Title: Fecal bile acids in centenarians compared with people aged 85-89

Stool bile acids were measured by targeted LC-MS/MS in Japanese centenarians and in elderly people aged 85 to 89. Gut bacteria convert primary bile acids from the liver into lithocholic acid and related oxo-, iso- and allo- isomers, some of which have immune-modulating activity. The comparison asks what distinguishes exceptional longevity from ordinary old age.

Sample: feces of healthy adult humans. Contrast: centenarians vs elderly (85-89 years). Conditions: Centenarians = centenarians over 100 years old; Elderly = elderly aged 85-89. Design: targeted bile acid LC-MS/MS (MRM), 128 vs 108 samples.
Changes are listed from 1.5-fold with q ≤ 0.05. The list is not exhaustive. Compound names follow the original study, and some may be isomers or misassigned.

Of 36 compounds tested, 6 were higher and 12 lower in “Centenarians” than in “Elderly”.

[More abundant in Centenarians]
Isoallolithocholic acid: 3.8-fold, 108/128 agree; Allolithocholic acid: 3.8-fold, 117/127 agree; 3-Oxoallolithocholic acid: 1.9-fold, 57/79 agree; 3-Oxolithocholic acid: 1.9-fold, 102/126 agree; Isolithocholic acid: 1.8-fold, 109/128 agree; 3-Oxodeoxycholic acid: 1.5-fold, 95/128 agree.

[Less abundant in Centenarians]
Taurochenodeoxycholic acid: 4-fold, 118/127 agree; Taurocholic acid: 3.9-fold, 102/110 agree; Cholic acid: 3.3-fold, 107/127 agree; Glycocholic acid: 2.6-fold, 115/128 agree; Chenodeoxycholic acid 3-sulfate: 2.4-fold, 80/114 agree; Glycochenodeoxycholic acid: 2.4-fold, 105/128 agree; Chenodeoxycholic acid: 2.2-fold, 105/128 agree; Tauroursodeoxycholic acid: 2-fold, 53/64 agree; Taurodeoxycholic acid: 1.9-fold, 108/124 agree; 7-Oxocholic acid: 1.8-fold, 75/96 agree; 3-Oxocholic acid: 1.7-fold, 84/110 agree; Taurolithocholic acid 3-sulfate: 1.7-fold, 36/50 agree.

The acids higher in centenarians are almost all lithocholic acid derivatives: allo-, isoallo-, 3-oxoallo-, 3-oxo- and iso-lithocholic acid, all made by gut bacteria. Cholic and chenodeoxycholic acid and their taurine and glycine conjugates are lower. Differences in diet, medication and health between the two cross-sectional groups may also contribute.